Title: At5g64270 – Nuclear protein-like in Arabidopsis thaliana [AT5G64270]

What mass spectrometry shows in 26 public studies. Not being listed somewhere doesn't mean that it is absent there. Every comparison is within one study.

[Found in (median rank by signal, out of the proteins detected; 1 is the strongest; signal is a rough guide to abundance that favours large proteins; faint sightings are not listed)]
root — #1100 of 6600 (5 studies, 860 to 2500)
leaf — #1400 of 3600 (2 studies, 1000 to 1800)
shoot — #1900 of 6000 (3 studies, 1300 to 2500)
cell suspension culture — #1700 of 4800 (1 study)
embryo — #1100 of 1900 (1 study)
seedling — #1800 of 4900 (10 studies, middle half 1700 to 2100)
cultured cells — #1700 of 3500 (3 studies, 1300 to 1800)
whole plant — #2400 of 4600 (3 studies, 1800 to 2800)
leaf epidermis — #2300 of 3700 (1 study)

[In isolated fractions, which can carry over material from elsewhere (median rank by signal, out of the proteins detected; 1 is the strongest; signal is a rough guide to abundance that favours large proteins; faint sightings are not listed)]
cultured cells, clathrin-coated vesicles — #910 of 3400 (1 study)

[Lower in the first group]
Arabidopsis thaliana Col-0 plants | nitrogen starvation vs control with nitrogen | 1.5x (n=4)
Arabidopsis thaliana plants | nitrogen starvation vs control with nitrogen, in atg5 knockout | 2.2x (n=4)
Arabidopsis thaliana plants | nitrogen starvation vs control with nitrogen, in atg7 knockout | 2.5x (n=4)
Arabidopsis thaliana plants | carbon starvation vs control with carbon, in atg8 nine-gene mutant | 2.3x (n=4)
Arabidopsis thaliana plants | nitrogen starvation vs control with nitrogen, in atg8 nine-gene mutant | 1.9x (n=4)